Title: Macaca fascicularis COPS3, COP9 signalosome complex subunit 3

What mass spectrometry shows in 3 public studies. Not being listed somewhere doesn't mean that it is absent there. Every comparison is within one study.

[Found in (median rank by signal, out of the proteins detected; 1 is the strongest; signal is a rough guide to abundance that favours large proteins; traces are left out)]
• cerebral cortex; #980 of 5300 (1 study)
• spinal cord; #1200 of 5200 (1 study)
• liver; #1600 of 4300 (1 study)

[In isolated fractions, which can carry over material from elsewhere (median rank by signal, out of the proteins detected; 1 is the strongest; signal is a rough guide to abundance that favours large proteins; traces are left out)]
• cerebral cortex, synaptosomes; #1600 of 7900 (1 study)